**Phospholipid-transporting ATPase (ATP9B), Sus scrofa**

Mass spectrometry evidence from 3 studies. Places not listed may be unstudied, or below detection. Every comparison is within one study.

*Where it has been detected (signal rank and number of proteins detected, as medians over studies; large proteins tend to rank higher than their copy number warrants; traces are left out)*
anterior pituitary cells: no. 2700 of 6400 (1 study)
pancreatic ductal organoids: no. 3100 of 8300 (1 study)
pancreas: no. 3800 of 6900 (1 study)